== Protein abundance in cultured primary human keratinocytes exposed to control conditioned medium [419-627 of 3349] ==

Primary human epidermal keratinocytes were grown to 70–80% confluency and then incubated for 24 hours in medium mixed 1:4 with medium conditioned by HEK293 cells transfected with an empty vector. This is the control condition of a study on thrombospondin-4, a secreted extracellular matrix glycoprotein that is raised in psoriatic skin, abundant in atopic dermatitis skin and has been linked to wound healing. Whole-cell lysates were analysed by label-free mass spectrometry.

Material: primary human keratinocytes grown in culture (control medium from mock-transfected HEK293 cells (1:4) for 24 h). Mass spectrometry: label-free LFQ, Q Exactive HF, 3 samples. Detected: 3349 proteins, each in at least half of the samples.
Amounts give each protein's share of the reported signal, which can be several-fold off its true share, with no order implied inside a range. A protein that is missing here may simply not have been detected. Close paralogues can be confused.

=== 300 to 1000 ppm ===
A0A1W2PNV4 (Actin-related protein 2/3 complex subunit 1A); ACO2 (Aconitate hydratase, mitochondrial); ACOX3 (Peroxisomal acyl-coenzyme A oxidase 3); ACTR1A (Alpha-centractin); ADK (Adenosine kinase); AHSA1 (Activator of 90 kDa heat shock protein ATPase homolog 1); ANXA4 (Annexin A4); ANXA7 (Annexin A7); ARCN1 (Coatomer subunit delta); ARF4 (ADP-ribosylation factor 4); ARHGEF1 (Rho guanine nucleotide exchange factor 1); ARPC1B (Actin-related protein 2/3 complex subunit 1B); ATIC (Bifunctional purine biosynthesis protein ATIC); ATP5F1D (ATP synthase F(1) complex subunit delta, mitochondrial).
ATP5ME (ATP synthase F(0) complex subunit e, mitochondrial); ATP5MK (ATP synthase F(0) complex subunit k, mitochondrial); ATP5PD (ATP synthase peripheral stalk subunit d, mitochondrial); ATP5PF (ATP synthase peripheral stalk subunit F6, mitochondrial); ATP5PO (ATP synthase peripheral stalk subunit OSCP, mitochondrial); BASP1 (Brain acid soluble protein 1); BZW1 (eIF5-mimic protein 2); CACYBP (Calcyclin-binding protein); CALD1 (Caldesmon); CALU (Calumenin); CAND1 (Cullin-associated NEDD8-dissociated protein 1); CAPN1 (Calpain-1 catalytic subunit); CAST (Calpastatin); CBR3 (Carbonyl reductase [NADPH] 3).
CCS (Copper chaperone for superoxide dismutase); CD63 (CD63 antigen); CDV3 (Protein CDV3 homolog); CHMP1B (Charged multivesicular body protein 1b); COPB1 (Coatomer subunit beta); COPZ1 (Coatomer subunit zeta-1); CORO1C (Coronin-1C); CPSF2 (Cleavage and polyadenylation specificity factor subunit 2); CSRP1 (Cysteine and glycine-rich protein 1); CTNNA1 (Catenin alpha-1); CTPS1 (CTP synthase 1); CTTN (Src substrate cortactin); DARS1 (Aspartate--tRNA ligase, cytoplasmic); DECR1 (2,4-dienoyl-CoA reductase [(3E)-enoyl-CoA-producing], mitochondrial).
DHCR24 (Delta(24)-sterol reductase); DHX9 (ATP-dependent RNA helicase A); DLD (Dihydrolipoyl dehydrogenase, mitochondrial); DLST (Dihydrolipoyllysine-residue succinyltransferase component of 2-oxoglutarate dehydrogenase complex, mitochondrial); DOCK7 (Dedicator of cytokinesis protein 7); DYNC1H1 (Cytoplasmic dynein 1 heavy chain 1); EDF1 (Endothelial differentiation-related factor 1); EFHD2 (EF-hand domain-containing protein D2); EFTUD2 (116 kDa U5 small nuclear ribonucleoprotein component); EHD1 (EH domain-containing protein 1); EIF2S3/EIF2S3B (Eukaryotic translation initiation factor 2 subunit 3); EIF3A (Eukaryotic translation initiation factor 3 subunit A); EIF3E (Eukaryotic translation initiation factor 3 subunit E); EIF3G (Eukaryotic translation initiation factor 3 subunit G).
EIF3H (Eukaryotic translation initiation factor 3 subunit H); EIF3K (Eukaryotic translation initiation factor 3 subunit K); EIF3L (Eukaryotic translation initiation factor 3 subunit L); EIF3M (Eukaryotic translation initiation factor 3 subunit M); EIF4B (Eukaryotic translation initiation factor 4B); EIF4G1 (Eukaryotic translation initiation factor 4 gamma 1); ELF1 (ETS-related transcription factor Elf-1); ELOB (Elongin-B); ERP29 (Endoplasmic reticulum resident protein 29); ESD (S-formylglutathione hydrolase); ETFA (Electron transfer flavoprotein subunit alpha, mitochondrial); F3 (Tissue factor); FAM3C (Protein FAM3C); FKBP4 (Peptidyl-prolyl cis-trans isomerase FKBP4).
G3BP1 (Ras GTPase-activating protein-binding protein 1); GART (Trifunctional purine biosynthetic protein adenosine-3); GLRX3 (Glutaredoxin-3); GM2A (Ganglioside GM2 activator); GNB2 (Guanine nucleotide-binding protein G(I)/G(S)/G(T) subunit beta-2); GPD2 (Glycerol-3-phosphate dehydrogenase, mitochondrial); GSTK1 (Glutathione S-transferase kappa 1); H1-2/H1-4 (Histone H1.2); H2BC21/H2BC3/H2BC17/… (Histone H2B type 2-E); HIBADH (3-hydroxyisobutyrate dehydrogenase, mitochondrial); HMGCS1 (Hydroxymethylglutaryl-CoA synthase, cytoplasmic); HMOX2 (Heme oxygenase 2); HNRNPA3 (Heterogeneous nuclear ribonucleoprotein A3); HNRNPAB (Heterogeneous nuclear ribonucleoprotein A/B).
HNRNPF (Heterogeneous nuclear ribonucleoprotein F); HNRNPU (Heterogeneous nuclear ribonucleoprotein U); HSD17B12 (Very-long-chain 3-oxoacyl-CoA reductase); IDH1 (Isocitrate dehydrogenase [NADP] cytoplasmic); IMMT (MICOS complex subunit MIC60); IMPDH2 (Inosine-5'-monophosphate dehydrogenase 2); INTS7 (Integrator complex subunit 7); JUP (Junction plakoglobin); KRT1 (Keratin, type II cytoskeletal 1); LAMC2 (Laminin subunit gamma-2); LAMP2 (Lysosome-associated membrane glycoprotein 2); LTA4H (Leukotriene A-4 hydrolase); MAP3K9 (Mitogen-activated protein kinase kinase kinase 9); MAP4 (Microtubule-associated protein 4).
MAPRE1 (Microtubule-associated protein RP/EB family member 1); MTAP (S-methyl-5'-thioadenosine phosphorylase); MYO5C (Unconventional myosin-Vc); MYOF (Myoferlin); NSDHL (Sterol-4-alpha-carboxylate 3-dehydrogenase, decarboxylating); NUCKS1 (Nuclear ubiquitous casein and cyclin-dependent kinase substrate 1); OLA1 (Obg-like ATPase 1); PAFAH1B1 (Platelet-activating factor acetylhydrolase IB subunit beta); PAFAH1B2 (Platelet-activating factor acetylhydrolase IB subunit alpha2); PC (Pyruvate carboxylase, mitochondrial); PCMT1 (Protein-L-isoaspartate(D-aspartate) O-methyltransferase); PDCD5 (Programmed cell death protein 5); PDLIM5 (PDZ and LIM domain protein 5); PFN2 (Profilin-2).
PGRMC1 (Membrane-associated progesterone receptor component 1); PI4K2A (Phosphatidylinositol 4-kinase type 2-alpha); PPP1CA (Serine/threonine-protein phosphatase PP1-alpha catalytic subunit); PREP (Prolyl endopeptidase); PRMT1 (Protein arginine N-methyltransferase 1); PRPF8 (Pre-mRNA-processing-splicing factor 8); PSMA4 (Proteasome subunit alpha type-4); PSMB3 (Proteasome subunit beta type-3); PSMB7 (Proteasome subunit beta type-7); PSMC3 (26S proteasome regulatory subunit 6A); PSMC4 (26S proteasome regulatory subunit 6B); PSMC5 (26S proteasome regulatory subunit 8); PSMD1 (26S proteasome non-ATPase regulatory subunit 1); PSMD11 (26S proteasome non-ATPase regulatory subunit 11).
PSMD13 (26S proteasome non-ATPase regulatory subunit 13); PSMD4 (26S proteasome non-ATPase regulatory subunit 4); PSMD6 (26S proteasome non-ATPase regulatory subunit 6); PSME2 (Proteasome activator complex subunit 2); PTPN1 (Tyrosine-protein phosphatase non-receptor type 1); PYGL (Glycogen phosphorylase, liver form); RAB1B (Ras-related protein Rab-1B); RAB2A (Ras-related protein Rab-2A); RAC2 (Ras-related C3 botulinum toxin substrate 2); RAD23B (UV excision repair protein RAD23 homolog B); RCN1 (Reticulocalbin-1); RNH1 (Ribonuclease inhibitor); RPL10 (Large ribosomal subunit protein uL16); RPL14 (Large ribosomal subunit protein eL14).
RPL15 (Large ribosomal subunit protein eL15); RPL18A (Large ribosomal subunit protein eL20); RPL27 (Large ribosomal subunit protein eL27); RPL27A (Large ribosomal subunit protein uL15); RPL28 (Large ribosomal subunit protein eL28); RPL3 (Large ribosomal subunit protein uL3); RPL34 (Large ribosomal subunit protein eL34); RPL38 (Large ribosomal subunit protein eL38); RPL6 (Large ribosomal subunit protein eL6); RPL7 (Large ribosomal subunit protein uL30); RPL7A (Large ribosomal subunit protein eL8); RPL9 (Large ribosomal subunit protein uL6); RPN1 (Dolichyl-diphosphooligosaccharide--protein glycosyltransferase subunit 1); RPS11 (Small ribosomal subunit protein uS17).
RPS15 (Small ribosomal subunit protein uS19); RPS18 (Small ribosomal subunit protein uS13); RPS23 (Small ribosomal subunit protein uS12); RPS25 (Small ribosomal subunit protein eS25); RPS27 (Small ribosomal subunit protein eS27); RPS4X (Small ribosomal subunit protein eS4, X isoform); RPS7 (Small ribosomal subunit protein eS7); RRAS (Ras-related protein R-Ras); RUVBL1 (RuvB-like 1); SAR1A (Small COPII coat GTPase SAR1A); SDC1 (Syndecan-1); SDHA (Succinate dehydrogenase [ubiquinone] flavoprotein subunit, mitochondrial); SEC61B (Protein transport protein Sec61 subunit beta); SEC63 (Translocation protein SEC63 homolog).
SEPTIN2 (Septin-2); SERBP1 (SERPINE1 mRNA-binding protein 1); SNRPA (U1 small nuclear ribonucleoprotein A); SNRPB/SNRPN (Small nuclear ribonucleoprotein-associated proteins B and B'); SNRPD2 (Small nuclear ribonucleoprotein Sm D2); SNRPE (Small nuclear ribonucleoprotein E); SNRPG/SNRPGP15 (Small nuclear ribonucleoprotein G); SNU13 (NHP2-like protein 1); SPRR1B (Cornifin-B); SRI (Sorcin); SRP72 (Signal recognition particle subunit SRP72); SRSF3 (Serine/arginine-rich splicing factor 3); SRSF7 (Serine/arginine-rich splicing factor 7); SSB (Lupus La protein).
SSBP1 (Single-stranded DNA-binding protein, mitochondrial); SSR1 (Translocon-associated protein subunit alpha); ST13/ST13P5/ST13P4 (Hsc70-interacting protein); STRAP (Serine-threonine kinase receptor-associated protein); SURF4 (Surfeit locus protein 4); SYNCRIP (Heterogeneous nuclear ribonucleoprotein Q); TARS1 (Threonine--tRNA ligase 1, cytoplasmic); TECR (Very-long-chain enoyl-CoA reductase); THBS1 (Thrombospondin-1); TLN1 (Talin-1); TMED2 (Transmembrane emp24 domain-containing protein 2); TMEM40 (Transmembrane protein 40); TMEM43 (Transmembrane protein 43); TPP1 (Tripeptidyl-peptidase 1).
UAP1 (UDP-N-acetylhexosamine pyrophosphorylase); UBE2D3/UBE2D2 (Ubiquitin-conjugating enzyme E2 D3); UBE2L3/UBE2L5 (Ubiquitin-conjugating enzyme E2 L3); UBQLN1 (Ubiquilin-1); UGP2 (UTP--glucose-1-phosphate uridylyltransferase); UQCRB (Cytochrome b-c1 complex subunit 7); UQCRC1 (Cytochrome b-c1 complex subunit 1, mitochondrial); UQCRC2 (Cytochrome b-c1 complex subunit 2, mitochondrial); VAPB (Vesicle-associated membrane protein-associated protein B/C); VASP (Vasodilator-stimulated phosphoprotein); VDAC3 (Non-selective voltage-gated ion channel VDAC3); WDR64 (WD repeat-containing protein 64); YBX1 (Y-box-binding protein 1).